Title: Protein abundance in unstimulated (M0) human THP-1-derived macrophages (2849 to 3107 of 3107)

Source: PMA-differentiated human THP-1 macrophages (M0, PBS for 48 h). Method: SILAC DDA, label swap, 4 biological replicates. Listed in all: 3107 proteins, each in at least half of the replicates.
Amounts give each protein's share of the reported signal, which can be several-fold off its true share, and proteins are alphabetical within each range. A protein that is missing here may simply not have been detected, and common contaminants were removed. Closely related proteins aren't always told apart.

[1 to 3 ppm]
  ACSF3, Malonate--CoA ligase ACSF3, mitochondrial [Q4G176]
  AGPAT5, 1-acyl-sn-glycerol-3-phosphate acyltransferase epsilon [Q9NUQ2]
  AKAP8L, A-kinase anchor protein 8-like [Q9ULX6]
  ANKHD1/ANKRD17, Ankyrin repeat and KH domain-containing protein 1 [Q8IWZ3]
  APOBEC3C/APOBEC3D, DNA dC->dU-editing enzyme APOBEC-3C [Q9NRW3]
  APOO, MICOS complex subunit MIC26 [Q9BUR5]
  ARFGEF1, Brefeldin A-inhibited guanine nucleotide-exchange protein 1 [Q9Y6D6]
  ASAP1, Arf-GAP with SH3 domain, ANK repeat and PH domain-containing protein 1 [Q9ULH1]
  ASCC2, Activating signal cointegrator 1 complex subunit 2 [Q9H1I8]
  ATL2, Atlastin-2 [Q8NHH9]
  BYSL, Bystin [Q13895]
  C3, Complement C3 [P01024]
  CD70, CD70 antigen [P32970]
  CFAP20, Cilia- and flagella-associated protein 20 [Q9Y6A4]
  CHMP1A, Charged multivesicular body protein 1a [Q9HD42]
  CLASP1, CLIP-associating protein 1 [Q7Z460]
  COG5, Conserved oligomeric Golgi complex subunit 5 [Q9UP83]
  CYFIP2, Cytoplasmic FMR1-interacting protein 2 [Q96F07]
  CYP27A1, Sterol 26-hydroxylase, mitochondrial [Q02318]
  CYRIA, CYFIP-related Rac1 interactor A [Q9H0Q0]
  DCP1A, mRNA-decapping enzyme 1A [Q9NPI6]
  DDX10, Probable ATP-dependent RNA helicase DDX10 [Q13206]
  DHX58, ATP-dependent RNA helicase DHX58 [Q96C10]
  DNASE1L1, Deoxyribonuclease-1-like 1 [P49184]
  DNTTIP2, Deoxynucleotidyltransferase terminal-interacting protein 2 [Q5QJE6]
  ELP3, Elongator complex protein 3 [Q9H9T3]
  ENAH, Protein enabled homolog [Q8N8S7]
  GIT1, ARF GTPase-activating protein GIT1 [Q9Y2X7]
  HAX1, HCLS1-associated protein X-1 [O00165]
  HDHD3, Haloacid dehalogenase-like hydrolase domain-containing protein 3 [Q9BSH5]
  IFIH1, Interferon-induced helicase C domain-containing protein 1 [Q9BYX4]
  IKBIP, Inhibitor of nuclear factor kappa-B kinase-interacting protein [Q70UQ0]
  IMP3, U3 small nucleolar ribonucleoprotein protein IMP3 [Q9NV31]
  INTS14, Integrator complex subunit 14 [Q96SY0]
  ISG20, Interferon-stimulated gene 20 kDa protein [Q96AZ6]
  IWS1, Protein IWS1 homolog [Q96ST2]
  KGD4, Alpha-ketoglutarate dehydrogenase component 4 [P82909]
  KRR1, KRR1 small subunit processome component homolog [Q13601]
  LCMT1, Leucine carboxyl methyltransferase 1 [Q9UIC8]
  LPCAT1, Lysophosphatidylcholine acyltransferase 1 [Q8NF37]
  LPGAT1, Acyl-CoA:lysophosphatidylglycerol acyltransferase 1 [Q92604]
  MAN2C1, Alpha-mannosidase 2C1 [Q9NTJ4]
  MAST3/MAST2, Microtubule-associated serine/threonine-protein kinase 3 [O60307]
  MFAP1, Microfibrillar-associated protein 1 [P55081]
  MRPS31, Small ribosomal subunit protein mS31 [Q92665]
  MRPS5, Small ribosomal subunit protein uS5m [P82675]
  MYD88, Myeloid differentiation primary response protein MyD88 [Q99836]
  MYO1C, Unconventional myosin-Ic [O00159]
  NAAA, N-acylethanolamine-hydrolyzing acid amidase [Q02083]
  NAGLU, Alpha-N-acetylglucosaminidase [P54802]
  NFKBIE, NF-kappa-B inhibitor epsilon [O00221]
  OASL, 2'-5'-oligoadenylate synthase-like protein [Q15646]
  OGFOD2, 2-oxoglutarate and iron-dependent oxygenase domain-containing protein 2 [Q6N063]
  OSBPL11, Oxysterol-binding protein-related protein 11 [Q9BXB4]
  PAFAH2, Platelet-activating factor acetylhydrolase 2, cytoplasmic [Q99487]
  PAK1, Serine/threonine-protein kinase PAK 1 [Q13153]
  PALM2AKAP2, PALM2-AKAP2 fusion protein [Q9Y2D5]
  PDPR, Pyruvate dehydrogenase phosphatase regulatory subunit, mitochondrial [Q8NCN5]
  POGLUT3, Protein O-glucosyltransferase 3 [Q7Z4H8]
  PRP4K, Serine/threonine-protein kinase PRP4 homolog [Q13523]
  PSME4, Proteasome activator complex subunit 4 [Q14997]
  PSMF1, Proteasome inhibitor PI31 subunit [Q92530]
  QSOX1, Sulfhydryl oxidase 1 [O00391]
  QTRT2, Queuine tRNA-ribosyltransferase accessory subunit 2 [Q9H974]
  RASSF2, Ras association domain-containing protein 2 [P50749]
  RB1, Retinoblastoma-associated protein [P06400]
  RFC5, Replication factor C subunit 5 [P40937]
  RPA3, Replication protein A 14 kDa subunit [P35244]
  SCAF4/SCAF8, SR-related and CTD-associated factor 4 [O95104]
  SCYL1, N-terminal kinase-like protein [Q96KG9]
  SLC35D1, Nucleotide sugar transporter SLC35D1 [Q9NTN3]
  SNX8, Sorting nexin-8 [Q9Y5X2]
  SREK1, Splicing regulatory glutamine/lysine-rich protein 1 [Q8WXA9]
  STK11IP, Serine/threonine-protein kinase 11-interacting protein [Q8N1F8]
  STX17, Syntaxin-17 [P56962]
  TANK, TRAF family member-associated NF-kappa-B activator [Q92844]
  TOP2A, DNA topoisomerase 2-alpha [P11388]
  TRIM56, E3 ubiquitin-protein ligase TRIM56 [Q9BRZ2]
  TYK2, Non-receptor tyrosine-protein kinase TYK2 [P29597]
  USP19, Ubiquitin carboxyl-terminal hydrolase 19 [O94966]
  UTP4, U3 small nucleolar RNA-associated protein 4 homolog [Q969X6]
  VPS53, Vacuolar protein sorting-associated protein 53 homolog [Q5VIR6]
  WBP2, WW domain-binding protein 2 [Q969T9]
  ZC3H7B, Zinc finger CCCH domain-containing protein 7B [Q9UGR2]
  ZW10, Centromere/kinetochore protein zw10 homolog [O43264]
  ZZEF1, Zinc finger ZZ-type and EF-hand domain-containing protein 1 [O43149]

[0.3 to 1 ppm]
  AAMP, Angio-associated migratory cell protein [Q13685]
  ABRAXAS2, BRISC complex subunit Abraxas 2 [Q15018]
  ACOD1, Cis-aconitate decarboxylase [A6NK06]
  ACTR10, Actin-related protein 10 [Q9NZ32]
  ADD1, Alpha-adducin [P35611]
  AGAP2, Arf-GAP with GTPase, ANK repeat and PH domain-containing protein 2 [Q99490]
  AGAP3, Arf-GAP with GTPase, ANK repeat and PH domain-containing protein 3 [Q96P47]
  AHCTF1, Protein ELYS [Q8WYP5]
  ALDH1L2, Mitochondrial 10-formyltetrahydrofolate dehydrogenase [Q3SY69]
  ALDH3A2, Aldehyde dehydrogenase family 3 member A2 [P51648]
  ALG11, GDP-Man:Man(3)GlcNAc(2)-PP-Dol alpha-1,2-mannosyltransferase [Q2TAA5]
  ANAPC1, Anaphase-promoting complex subunit 1 [Q9H1A4]
  AP5B1, AP-5 complex subunit beta-1 [Q2VPB7]
  ARHGEF7, Rho guanine nucleotide exchange factor 7 [Q14155]
  ARMC9, LisH domain-containing protein ARMC9 [Q7Z3E5]
  ASPSCR1, Tether containing UBX domain for GLUT4 [Q9BZE9]
  ATAD1, Outer mitochondrial transmembrane helix translocase [Q8NBU5]
  ATG4C, Cysteine protease ATG4C [Q96DT6]
  ATP2C1, Calcium-transporting ATPase type 2C member 1 [P98194]
  BRAT1, Integrator complex assembly factor BRAT1 [Q6PJG6]
  C1QC, Complement C1q subcomponent subunit C [P02747]
  CCPG1, Cell cycle progression protein 1 [Q9ULG6]
  CD276, CD276 antigen [Q5ZPR3]
  CDC23, Cell division cycle protein 23 homolog [Q9UJX2]
  CEP170, Centrosomal protein of 170 kDa [Q5SW79]
  CIAPIN1, Anamorsin [Q6FI81]
  CLYBL, Citramalyl-CoA lyase, mitochondrial [Q8N0X4]
  COG2, Conserved oligomeric Golgi complex subunit 2 [Q14746]
  COMMD1, COMM domain-containing protein 1 [Q8N668]
  COPS7B, COP9 signalosome complex subunit 7b [Q9H9Q2]
  COQ6, Ubiquinone biosynthesis monooxygenase COQ6, mitochondrial [Q9Y2Z9]
  CPNE8, Copine-8 [Q86YQ8]
  CXCL9, C-X-C motif chemokine 9 [Q07325]
  CYLD, Ubiquitin carboxyl-terminal hydrolase CYLD [Q9NQC7]
  DDX23, Probable ATP-dependent RNA helicase DDX23 [Q9BUQ8]
  DHRSX, Polyprenol dehydrogenase [Q8N5I4]
  DHX38, Pre-mRNA-splicing factor ATP-dependent RNA helicase PRP16 [Q92620]
  DIS3L2, DIS3-like exonuclease 2 [Q8IYB7]
  DNAJC2, DnaJ homolog subfamily C member 2 [Q99543]
  DOCK11, Dedicator of cytokinesis protein 11 [Q5JSL3]
  DOCK4, Dedicator of cytokinesis protein 4 [Q8N1I0]
  EBI3, Interleukin-27 subunit beta [Q14213]
  EFL1, Elongation factor-like GTPase 1 [Q7Z2Z2]
  FBXO7, F-box only protein 7 [Q9Y3I1]
  FGD2, FYVE, RhoGEF and PH domain-containing protein 2 [Q7Z6J4]
  FNDC3A, Fibronectin type-III domain-containing protein 3A [Q9Y2H6]
  GBF1, Golgi-specific brefeldin A-resistance guanine nucleotide exchange factor 1 [Q92538]
  GBP7, Guanylate-binding protein 7 [Q8N8V2]
  GGA3, ADP-ribosylation factor-binding protein GGA3 [Q9NZ52]
  GIMAP8, GTPase IMAP family member 8 [Q8ND71]
  GOLGA3, Golgin subfamily A member 3 [Q08378]
  GPHN, Gephyrin [Q9NQX3]
  GRWD1, Glutamate-rich WD repeat-containing protein 1 [Q9BQ67]
  HEATR5A, HEAT repeat-containing protein 5A [Q86XA9]
  HECTD3, E3 ubiquitin-protein ligase HECTD3 [Q5T447]
  HPS5, BLOC-2 complex member HPS5 [Q9UPZ3]
  HS2ST1, Heparan sulfate 2-O-sulfotransferase 1 [Q7LGA3]
  HSPBP1, Hsp70-binding protein 1 [Q9NZL4]
  HYI, Putative hydroxypyruvate isomerase [Q5T013]
  IL1RN, Interleukin-1 receptor antagonist protein [P18510]
  INTS1, Integrator complex subunit 1 [Q8N201]
  INTS2, Integrator complex subunit 2 [Q9H0H0]
  IPO13, Importin-13 [O94829]
  IPO8, Importin-8 [O15397]
  JMJD6, Bifunctional arginine demethylase and lysyl-hydroxylase JMJD6 [Q6NYC1]
  KAT7, Histone acetyltransferase KAT7 [O95251]
  KIF2A, Kinesin-like protein KIF2A [O00139]
  LPCAT3, Lysophospholipid acyltransferase 5 [Q6P1A2]
  LRSAM1, E3 ubiquitin-protein ligase LRSAM1 [Q6UWE0]
  LY75, Lymphocyte antigen 75 [O60449]
  MRRF, Ribosome-recycling factor, mitochondrial [Q96E11]
  NEMF, Ribosome quality control complex subunit NEMF [O60524]
  NEU1, Sialidase-1 [Q99519]
  NSUN5, 28S rRNA (cytosine-C(5))-methyltransferase [Q96P11]
  NUDCD3, NudC domain-containing protein 3 [Q8IVD9]
  PARP4, Protein mono-ADP-ribosyltransferase PARP4 [Q9UKK3]
  PEF1, Peflin [Q9UBV8]
  PNKP, Bifunctional polynucleotide phosphatase/kinase [Q96T60]
  POLR1A, DNA-directed RNA polymerase I subunit RPA1 [O95602]
  PPP4R1, Serine/threonine-protein phosphatase 4 regulatory subunit 1 [Q8TF05]
  PPP4R3B, Serine/threonine-protein phosphatase 4 regulatory subunit 3B [Q5MIZ7]
  PRPF38B, Pre-mRNA-splicing factor 38B [Q5VTL8]
  PXN, Paxillin [P49023]
  RALGAPB, Ral GTPase-activating protein subunit beta [Q86X10]
  RANBP6, Ran-binding protein 6 [O60518]
  RCC1L, RCC1-like G exchanging factor-like protein [Q96I51]
  RIMOC1, RAB7A-interacting MON1-CCZ1 complex subunit 1 [A6NDU8]
  RIPK2, Receptor-interacting serine/threonine-protein kinase 2 [O43353]
  RPAP1, RNA polymerase II-associated protein 1 [Q9BWH6]
  RPRD2, Regulation of nuclear pre-mRNA domain-containing protein 2 [Q5VT52]
  RRAS/RRAS2, Ras-related protein R-Ras [P10301]
  RRM2B, Ribonucleoside-diphosphate reductase subunit M2 B [Q7LG56]
  SARS2, Serine--tRNA ligase, mitochondrial [Q9NP81]
  SCYL2, SCY1-like protein 2 [Q6P3W7]
  SEPSECS, O-phosphoseryl-tRNA(Sec) selenium transferase [Q9HD40]
  SERPINB9, Serpin B9 [P50453]
  SHFL, Shiftless antiviral inhibitor of ribosomal frameshifting protein [Q9NUL5]
  SIN3A, Paired amphipathic helix protein Sin3a [Q96ST3]
  SLAMF7, SLAM family member 7 [Q9NQ25]
  SPATS2L, SPATS2-like protein [Q9NUQ6]
  SPG11, Spatacsin [Q96JI7]
  TELO2, Telomere length regulation protein TEL2 homolog [Q9Y4R8]
  THADA, tRNA (32-2'-O)-methyltransferase regulator THADA [Q6YHU6]
  TLN2, Talin-2 [Q9Y4G6]
  TMEM38B, Trimeric intracellular cation channel type B [Q9NVV0]
  TRIM22, E3 ubiquitin-protein ligase TRIM22 [Q8IYM9]
  TRMT5, tRNA (guanine(37)-N(1))-methyltransferase [Q32P41]
  TTC39B, Tetratricopeptide repeat protein 39B [Q5VTQ0]
  UBP1, Upstream-binding protein 1 [Q9NZI7]
  URB1, Nucleolar pre-ribosomal-associated protein 1 [O60287]
  VPS41, Vacuolar protein sorting-associated protein 41 homolog [P49754]
  WDR81, WD repeat-containing protein 81 [Q562E7]
  XRN1, 5'-3' exoribonuclease 1 [Q8IZH2]
  ZFYVE16, Zinc finger FYVE domain-containing protein 16 [Q7Z3T8]
  ZNRF2, E3 ubiquitin-protein ligase ZNRF2 [Q8NHG8]

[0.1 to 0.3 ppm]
  AKAP11, A-kinase anchor protein 11 [Q9UKA4]
  AKAP8, A-kinase anchor protein 8 [O43823]
  B4GALT1, Beta-1,4-galactosyltransferase 1 [P15291]
  BAZ1B, Tyrosine-protein kinase BAZ1B [Q9UIG0]
  CCR7, C-C chemokine receptor type 7 [P32248]
  CXCL10, C-X-C motif chemokine 10 [P02778]
  CYP27B1, 25-hydroxyvitamin D-1 alpha hydroxylase, mitochondrial [O15528]
  DHX36, ATP-dependent DNA/RNA helicase DHX36 [Q9H2U1]
  DYSF, Dysferlin [O75923]
  GCH1, GTP cyclohydrolase 1 [P30793]
  GGCX, Vitamin K-dependent gamma-carboxylase [P38435]
  IFITM1/IFITM2/IFITM3, Interferon-induced transmembrane protein 1 [P13164]
  INPP5B/OCRL, Type II inositol 1,4,5-trisphosphate 5-phosphatase [P32019]
  INTS4, Integrator complex subunit 4 [Q96HW7]
  KICS2, KICSTOR subunit 2 [Q96MD2]
  LILRB4, Leukocyte immunoglobulin-like receptor subfamily B member 4 [Q8NHJ6]
  LTN1, E3 ubiquitin-protein ligase listerin [O94822]
  MDP1, Magnesium-dependent phosphatase 1 [Q86V88]
  MMP9, Matrix metalloproteinase-9 [P14780]
  MYCBP2, E3 ubiquitin-protein ligase MYCBP2 [O75592]
  PARP12, Protein mono-ADP-ribosyltransferase PARP12 [Q9H0J9]
  PIEZO1, Piezo-type mechanosensitive ion channel component 1 [Q92508]
  PTGR2, Prostaglandin reductase 2 [Q8N8N7]
  RAB43, Ras-related protein Rab-43 [Q86YS6]
  RAPGEF1, Rap guanine nucleotide exchange factor 1 [Q13905]
  RELB, Transcription factor RelB [Q01201]
  SDS, L-serine dehydratase/L-threonine deaminase [P20132]
  SP110, Sp110 nuclear body protein [Q9HB58]
  SPPL2A, Signal peptide peptidase-like 2A [Q8TCT8]
  TDRD7, Tudor domain-containing protein 7 [Q8NHU6]
  TLR8, Toll-like receptor 8 [Q9NR97]
  TRAFD1, TRAF-type zinc finger domain-containing protein 1 [O14545]
  TRAPPC10, Trafficking protein particle complex subunit 10 [P48553]
  USP11, Ubiquitin carboxyl-terminal hydrolase 11 [P51784]
  VAV2, Guanine nucleotide exchange factor VAV2 [P52735]
  VPS51, Vacuolar protein sorting-associated protein 51 homolog [Q9UID3]
  VRK2, Serine/threonine-protein kinase VRK2 [Q86Y07]
  ZFYVE26, Zinc finger FYVE domain-containing protein 26 [Q68DK2]

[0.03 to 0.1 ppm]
  ACACA, Acetyl-CoA carboxylase 1 [Q13085]
  ATAD2, ATPase family AAA domain-containing protein 2 [Q6PL18]
  C1QB, Complement C1q subcomponent subunit B [P02746]
  CERT1, Ceramide transfer protein [Q9Y5P4]
  DDX55, ATP-dependent RNA helicase DDX55 [Q8NHQ9]
  DNAJC19, Mitochondrial import inner membrane translocase subunit TIM14 [Q96DA6]
  DOP1A, Protein DOP1A [Q5JWR5]
  HELZ2, 3'-5' exoribonuclease HELZ2 [Q9BYK8]
  JAK1, Tyrosine-protein kinase JAK1 [P23458]
  MYOF, Myoferlin [Q9NZM1]
  ORC3, Origin recognition complex subunit 3 [Q9UBD5]
  P2RX7, P2X purinoceptor 7 [Q99572]
  SHKBP1, SH3KBP1-binding protein 1 [Q8TBC3]
  SMG1, Serine/threonine-protein kinase SMG1 [Q96Q15]
  UBR3, E3 ubiquitin-protein ligase UBR3 [Q6ZT12]

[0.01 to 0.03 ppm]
  ALG8, Dolichyl pyrophosphate Glc1Man9GlcNAc2 alpha-1,3-glucosyltransferase [Q9BVK2]
  BLTP3A, Bridge-like lipid transfer protein family member 3A [Q6BDS2]
  MAN1A1, Mannosyl-oligosaccharide 1,2-alpha-mannosidase IA [P33908]

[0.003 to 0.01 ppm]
  ARMH3, Armadillo-like helical domain-containing protein 3 [Q5T2E6]
  BIRC3, Baculoviral IAP repeat-containing protein 3 [Q13489]